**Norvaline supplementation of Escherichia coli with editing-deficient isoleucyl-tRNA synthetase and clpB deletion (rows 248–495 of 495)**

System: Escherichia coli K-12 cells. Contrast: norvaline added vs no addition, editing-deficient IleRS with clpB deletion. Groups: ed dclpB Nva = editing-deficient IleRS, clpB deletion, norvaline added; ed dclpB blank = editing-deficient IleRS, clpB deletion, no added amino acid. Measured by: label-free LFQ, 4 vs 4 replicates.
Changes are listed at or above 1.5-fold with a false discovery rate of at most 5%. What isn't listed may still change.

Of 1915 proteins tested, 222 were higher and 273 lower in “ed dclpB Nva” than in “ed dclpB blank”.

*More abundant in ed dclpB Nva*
otsA: 1.9x, 4/4 agree; speE: 1.9x, 4/4 agree; grxB: 1.9x, 4/4 agree; secB: 1.9x, 4/4 agree; yceB: 1.9x, 4/4 agree; ppiC: 1.9x, 4/4 agree; ibpB: 1.9x, 2/2 agree; betT: 1.9x, 4/4 agree; ybeZ: 1.9x, 4/4 agree.
pepB: 1.9x, 4/4 agree; puuD: 1.9x, 4/4 agree; ahpC: 1.9x, 4/4 agree; gnd: 1.9x, 4/4 agree; yfaY: 1.9x, 4/4 agree; ahr: 1.8x, 4/4 agree; zapB: 1.8x, 4/4 agree; ybhG: 1.8x, 4/4 agree; hisD: 1.8x, 4/4 agree.
yqjD: 1.8x, 4/4 agree; moaB: 1.8x, 4/4 agree; elaB: 1.8x, 4/4 agree; pfkB: 1.8x, 4/4 agree; eda: 1.8x, 4/4 agree; artJ: 1.8x, 4/4 agree; gnsB: 1.8x, 4/4 agree; pta: 1.8x, 4/4 agree; crl: 1.8x, 4/4 agree.
yfcE: 1.8x, 4/4 agree; yccF: 1.8x, 4/4 agree; gapA: 1.8x, 4/4 agree; pheT: 1.8x, 4/4 agree; ompC: 1.8x, 4/4 agree; loiP: 1.8x, 4/4 agree; prlC: 1.8x, 4/4 agree; yedP: 1.8x, 4/4 agree; yeaD: 1.8x, 4/4 agree.
ftsB: 1.7x, 2/2 agree; yccX: 1.7x, 4/4 agree; speB: 1.7x, 4/4 agree; hisI: 1.7x, 4/4 agree; tehB: 1.7x, 4/4 agree; glnH: 1.7x, 4/4 agree; yieP: 1.7x, 4/4 agree; potD: 1.7x, 4/4 agree; smrA: 1.7x, 4/4 agree.
ihfA: 1.7x, 4/4 agree; deoB: 1.7x, 4/4 agree; pheS: 1.7x, 4/4 agree; ibpA: 1.7x, 4/4 agree; relE: 1.7x, 4/4 agree; yqjC: 1.7x, 4/4 agree; cpxP: 1.7x, 4/4 agree; htrL: 1.7x, 4/4 agree; sbp: 1.7x, 4/4 agree.
osmC: 1.7x, 4/4 agree; gss: 1.7x, 4/4 agree; ybjP: 1.7x, 4/4 agree; nagB: 1.7x, 4/4 agree; hdhA: 1.6x, 4/4 agree; purC: 1.6x, 4/4 agree; clpS: 1.6x, 3/3 agree; oxyR: 1.6x, 4/4 agree; matP: 1.6x, 4/4 agree.
nanA: 1.6x, 4/4 agree; pykA: 1.6x, 4/4 agree; dcrB: 1.6x, 4/4 agree; mug: 1.6x, 4/4 agree; dksA: 1.6x, 4/4 agree; ybaY: 1.6x, 4/4 agree; fadD: 1.6x, 4/4 agree; ilvE: 1.6x, 4/4 agree; yggX: 1.6x, 4/4 agree.
argB: 1.6x, 4/4 agree; nanM: 1.6x, 4/4 agree; paeA: 1.6x, 4/4 agree; usg: 1.6x, 4/4 agree; zapA: 1.6x, 4/4 agree; tolB: 1.6x, 4/4 agree; tsf: 1.6x, 4/4 agree; yobA: 1.6x, 3/3 agree; mdoG: 1.6x, 4/4 agree.
yacL: 1.6x, 4/4 agree; aceA: 1.6x, 4/4 agree; rbfA: 1.6x, 4/4 agree; talA: 1.6x, 4/4 agree; moaA: 1.6x, 4/4 agree; cydA: 1.6x, 4/4 agree; rpiA: 1.6x, 4/4 agree; ilvC: 1.5x, 4/4 agree; cysK: 1.5x, 4/4 agree.
degP: 1.5x, 4/4 agree; rpmF: 1.5x, 4/4 agree; obgE: 1.5x, 4/4 agree; pckA: 1.5x, 4/4 agree; glnQ: 1.5x, 4/4 agree; ndh: 1.5x, 4/4 agree; udp: 1.5x, 4/4 agree; ompR: 1.5x, 4/4 agree; mipA: 1.5x, 4/4 agree.
galU: 1.5x, 4/4 agree; folP: 1.5x, 4/4 agree.

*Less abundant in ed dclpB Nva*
rbn: 2x, 4/4 agree; yeiE: 2x, 4/4 agree; malQ: 2x, 4/4 agree; emtA: 2x, 4/4 agree; yhdP: 2x, 4/4 agree; ampD: 2x, 4/4 agree; yliI: 2x, 2/2 agree; pepE: 2x, 3/3 agree; yjjU: 1.9x, 4/4 agree; yhiI: 1.9x, 4/4 agree; recJ: 1.9x, 4/4 agree; sufB: 1.9x, 4/4 agree; rpoN: 1.9x, 4/4 agree; acs: 1.9x, 4/4 agree.
fhuC: 1.9x, 4/4 agree; sucB: 1.9x, 4/4 agree; greB: 1.9x, 3/3 agree; plsX: 1.9x, 4/4 agree; yafK: 1.9x, 4/4 agree; kch: 1.9x, 4/4 agree; bcsG: 1.9x, 4/4 agree; waaS: 1.9x, 4/4 agree; waaU: 1.9x, 4/4 agree; malY: 1.9x, 4/4 agree; dapD: 1.9x, 4/4 agree; yacC: 1.9x, 3/3 agree; argA: 1.9x, 4/4 agree; cspA: 1.9x, 4/4 agree.
mltA: 1.9x, 4/4 agree; kefC: 1.9x, 4/4 agree; malE: 1.9x, 4/4 agree; astC: 1.8x, 4/4 agree; carB: 1.8x, 4/4 agree; coaA: 1.8x, 4/4 agree; ldcC: 1.8x, 4/4 agree; upp: 1.8x, 4/4 agree; hexR: 1.8x, 3/3 agree; ftsK: 1.8x, 4/4 agree; maeA: 1.8x, 4/4 agree; gltJ: 1.8x, 4/4 agree; nrdF: 1.8x, 4/4 agree; yoaC: 1.8x, 3/3 agree.
glpX: 1.8x, 4/4 agree; pgsA: 1.8x, 3/3 agree; puuA: 1.8x, 4/4 agree; rlmN: 1.8x, 4/4 agree; plsC: 1.8x, 4/4 agree; ubiC: 1.8x, 4/4 agree; ugpC: 1.8x, 4/4 agree; puuR: 1.8x, 3/3 agree; ylaC: 1.8x, 3/3 agree; uraA: 1.7x, 3/3 agree; iclR: 1.7x, 4/4 agree; ribB: 1.7x, 4/4 agree; glpR: 1.7x, 4/4 agree; surE: 1.7x, 4/4 agree.
rluF: 1.7x, 4/4 agree; corA: 1.7x, 4/4 agree; galT: 1.7x, 4/4 agree; sufD: 1.7x, 4/4 agree; holE: 1.7x, 4/4 agree; rsmE: 1.7x, 4/4 agree; aidB: 1.7x, 4/4 agree; sucA: 1.7x, 4/4 agree; ftsI: 1.7x, 4/4 agree; mukF: 1.7x, 4/4 agree; ycjY: 1.7x, 2/2 agree; rnb: 1.7x, 4/4 agree; ascG: 1.7x, 3/3 agree; yhfK: 1.7x, 4/4 agree.
rsmI: 1.7x, 4/4 agree; appA: 1.7x, 3/3 agree; ycgB: 1.7x, 4/4 agree; mdtA: 1.7x, 4/4 agree; amyA: 1.7x, 4/4 agree; hsdM: 1.7x, 4/4 agree; thrB: 1.7x, 4/4 agree; waaQ: 1.7x, 3/3 agree; aroK: 1.6x, 4/4 agree; emrA: 1.6x, 4/4 agree; sdhD: 1.6x, 4/4 agree; thrA: 1.6x, 4/4 agree; yigA: 1.6x, 4/4 agree; yiiQ: 1.6x, 4/4 agree.
yfdX: 1.6x, 4/4 agree; udk: 1.6x, 4/4 agree; ybdF: 1.6x, 3/3 agree; murC: 1.6x, 4/4 agree; kup: 1.6x, 3/3 agree; ftsL: 1.6x, 4/4 agree; purN: 1.6x, 4/4 agree; malP: 1.6x, 4/4 agree; cobT: 1.6x, 2/2 agree; clsB: 1.6x, 4/4 agree; hemA: 1.6x, 4/4 agree; recG: 1.6x, 4/4 agree; btuR: 1.6x, 4/4 agree; ispU: 1.6x, 4/4 agree.
exuR: 1.6x, 4/4 agree; fhuE: 1.6x, 4/4 agree; mnmG: 1.6x, 4/4 agree; thyA: 1.6x, 4/4 agree; queA: 1.6x, 4/4 agree; ftsQ: 1.6x, 4/4 agree; trkA: 1.6x, 4/4 agree; wbbI: 1.6x, 4/4 agree; acpS: 1.6x, 4/4 agree; yecJ: 1.6x, 3/3 agree; mntH: 1.6x, 4/4 agree; adhP: 1.6x, 4/4 agree; nuoE: 1.6x, 4/4 agree; yagU: 1.6x, 4/4 agree.
yciH: 1.6x, 4/4 agree; pqqU: 1.6x, 4/4 agree; ptsP: 1.6x, 4/4 agree; nadR: 1.6x, 4/4 agree; tonB: 1.6x, 4/4 agree; yjiA: 1.6x, 4/4 agree; leuD: 1.6x, 4/4 agree; fadL: 1.6x, 4/4 agree; nuoG: 1.5x, 4/4 agree; glcB: 1.5x, 4/4 agree; cyaA: 1.5x, 4/4 agree; rarA: 1.5x, 4/4 agree; rfbD: 1.5x, 4/4 agree; waaO: 1.5x, 4/4 agree.
yheO: 1.5x, 4/4 agree; pyrF: 1.5x, 4/4 agree; proB: 1.5x, 4/4 agree; serB: 1.5x, 4/4 agree; nagK: 1.5x, 4/4 agree; rsxC: 1.5x, 4/4 agree; yigI: 1.5x, 4/4 agree; gpmB: 1.5x, 4/4 agree; lldD: 1.5x, 4/4 agree; ydhS: 1.5x, 4/4 agree; rpiR: 1.5x, 4/4 agree; dps: 1.5x, 4/4 agree; glgB: 1.5x, 4/4 agree; recD: 1.5x, 3/3 agree.
ybhP: 1.5x, 3/3 agree; yjjX: 1.5x, 4/4 agree; exbD: 1.5x, 4/4 agree; flk: 1.5x, 2/2 agree; nuoB: 1.5x, 4/4 agree; ybaK: 1.5x, 4/4 agree; dusB: 1.5x, 2/2 agree.